Title: Proximity proteome of a CBX7 chromodomain reader in mouse embryonic stem cells

Mouse embryonic stem cells stably expressed the CBX7 chromodomain fused to the biotin ligase BASU, so that proteins near the chromatin it binds become biotinylated in living cells. The CBX7 chromodomain, part of the Polycomb protein CBX7, binds H3K27me3 and also H3K9me3. Streptavidin pull-downs from nuclear lysates were compared with those from cells expressing nuclear BASU alone.

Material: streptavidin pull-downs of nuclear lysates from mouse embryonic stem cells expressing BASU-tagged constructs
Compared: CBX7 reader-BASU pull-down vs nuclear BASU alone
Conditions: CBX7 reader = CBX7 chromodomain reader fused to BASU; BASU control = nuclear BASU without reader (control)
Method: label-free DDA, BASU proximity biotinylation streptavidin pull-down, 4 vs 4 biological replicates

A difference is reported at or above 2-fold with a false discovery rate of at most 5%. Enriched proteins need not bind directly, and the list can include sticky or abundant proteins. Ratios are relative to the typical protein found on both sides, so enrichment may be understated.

Of 504 proteins tested, 76 were enriched.

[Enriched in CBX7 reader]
Jarid2 (Protein Jumonji)	46x, q=3e-05
Zfp280b (Zinc finger protein 280B)	16x, q=5e-07
Mtf2 (Metal-response element-binding transcription factor 2)	14x, q=2e-05
Znf518b (Zinc finger protein 518B)	11x, q=3e-05
Ezh2 (Histone-lysine N-methyltransferase EZH2)	7.5x, q=0.0007
Brd7 (Bromodomain-containing protein 7)	7.3x, q=0.003
Ehmt1 (Histone-lysine N-methyltransferase EHMT1)	6.7x, q=0.0008
Orc2 (Origin recognition complex subunit 2)	6.1x, q=3e-05
Wiz (Protein Wiz)	6x, q=4e-06
Bcor (BCL-6 corepressor)	5.7x, q=0.001
Brd2 (Bromodomain-containing protein 2)	5.2x, q=0.0001
Baz1b (Tyrosine-protein kinase BAZ1B)	4.7x, q=4e-06
Kdm2a (Lysine-specific demethylase 2A)	4.7x, q=0.0003
Trip12 (E3 ubiquitin-protein ligase TRIP12)	4.6x, q=0.0008
Numa1 (Nuclear mitotic apparatus protein 1)	4.6x, q=3e-06
Arhgap11a (Rho GTPase-activating protein 11A)	4.2x, q=0.0001
Mki67 (Proliferation marker protein Ki-67)	4.2x, q=3e-05
Nsd2 (Histone-lysine N-methyltransferase NSD2)	4.1x, q=0.004
Kif22 (Kinesin-like protein KIF22)	3.8x, q=0.004
Rnf169 (E3 ubiquitin-protein ligase RNF169)	3.7x, q=0.008
Cdca5 (Sororin)	3.6x, q=0.0002
Atad5 (ATPase family AAA domain-containing protein 5)	3.5x, q=0.0003
Ahdc1 (Transcription factor Gibbin)	3.5x, q=0.006
Phc1 (Polyhomeotic-like protein 1)	3.4x, q=0.0001
Bbx (HMG box transcription factor BBX)	3.3x, q=0.008
Nsd1 (Histone-lysine N-methyltransferase, H3 lysine-36 specific)	3.3x, q=1e-05
Tpx2 (Targeting protein for Xklp2)	3.3x, q=0.0004
Taf3 (Transcription initiation factor TFIID subunit 3)	3.3x, q=0.002
Fam169a (Soluble lamin-associated protein of 75 kDa)	3.2x, q=0.002
Atrx (Transcriptional regulator ATRX)	3.1x, q=0.002
Rnf2 (E3 ubiquitin-protein ligase RING2)	3x, q=0.0001
Zfp292 (Zinc finger protein 292)	3x, q=0.0001
Zmynd8 (Zinc finger, MYND-type containing 8)	2.9x, q=0.0004
LRWD1 (Leucine-rich repeat and WD repeat-containing protein 1)	2.9x, q=0.0004
Tmpo (Lamina-associated polypeptide 2, isoforms alpha/zeta)	2.8x, q=6e-05
Uhrf1 (E3 ubiquitin-protein ligase UHRF1)	2.8x, q=0.0001
Cdca2 (Cell division cycle-associated protein 2)	2.7x, q=0.0008
Kdm4c (Lysine-specific demethylase 4C)	2.7x, q=0.0005
Chd7 (Chromodomain-helicase-DNA-binding protein 7)	2.6x, q=0.004
Srcap (Snf2-related CREBBP activator protein)	2.5x, q=0.01
Pwwp3a (PWWP domain-containing DNA repair factor 3A)	2.5x, q=0.0002
Sgo2a (Shugoshin 2A)	2.5x, q=0.0005
Pogz (Pogo transposable element with ZNF domain)	2.5x, q=0.02
Adnp2 (Activity-dependent neuroprotector homeobox protein 2)	2.5x, q=0.001
Rsf1 (Remodeling and spacing factor 1)	2.4x, q=0.02
Psip1 (PC4 and SFRS1-interacting protein)	2.4x, q=0.0009
Phf20 (PHD finger protein 20)	2.4x, q=0.002
Cecr2 (Chromatin remodeling regulator CECR2)	2.4x, q=0.0004
Znf148 (Zinc finger protein 148)	2.4x, q=0.005
Kmt2b (Histone-lysine N-methyltransferase 2B)	2.3x, q=0.0009
Adnp (Activity-dependent neuroprotector homeobox protein)	2.3x, q=0.0003
Baz2a (Bromodomain adjacent to zinc finger domain protein 2A)	2.3x, q=0.01
Q80WR5 (UPF0688 protein C1orf174 homolog)	2.3x, q=0.002
Samd1 (Sterile alpha motif domain-containing protein 1)	2.3x, q=0.005
Smchd1 (Structural maintenance of chromosomes flexible hinge domain-containing protein 1)	2.3x, q=0.001
Dnmt1 (DNA (cytosine-5)-methyltransferase 1)	2.2x, q=0.001
Mideas (Mitotic deacetylase associated SANT domain protein)	2.2x, q=0.0004
Rif1 (Telomere-associated protein RIF1)	2.2x, q=9e-05
Chd3 (Chromodomain helicase DNA binding protein 3)	2.2x, q=0.001
Hells (Lymphocyte-specific helicase)	2.2x, q=0.0003
Kdm5b (Lysine-specific demethylase 5B)	2.2x, q=0.01
Cct4 (T-complex protein 1 subunit delta)	2.2x, q=0.02
Dpf2 (Zinc finger protein ubi-d4)	2.2x, q=0.01
Rlf (Rearranged L-myc fusion sequence)	2.2x, q=0.008
Znf462 (Zinc finger protein 462)	2.1x, q=0.003
Ctcf (Transcriptional repressor CTCF)	2.1x, q=0.03
Kmt2a (Histone-lysine N-methyltransferase 2A)	2.1x, q=0.0007
Resf1 (Retroelement silencing factor 1)	2.1x, q=0.03
L3mbtl2 (Lethal(3)malignant brain tumor-like protein 2)	2.1x, q=0.001

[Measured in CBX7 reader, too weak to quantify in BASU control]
Cbx7 (Chromobox protein homolog 7)	4/4 replicates
Setdb1 (Histone-lysine N-methyltransferase SETDB1)	4/4 replicates
Epop (Elongin BC and Polycomb repressive complex 2-associated protein)	4/4 replicates
Suz12 (Polycomb protein Suz12)	4/4 replicates
Usp3 (Ubiquitin carboxyl-terminal hydrolase 3)	4/4 replicates
Mpg (DNA-3-methyladenine glycosylase)	4/4 replicates
Q6PHP4	4/4 replicates

Polycomb Repressive Complex 2 components and accessory subunits (JARID2, EZH2, SUZ12, MTF2, EPOP) rank highly, together with PRC1-associated proteins such as PHC1, BCOR and L3MBTL2. H3K9 methylation factors such as SETDB1, EHMT1 and WIZ are also enriched, reflecting the chromodomain's ability to bind H3K9me3 as well as H3K27me3.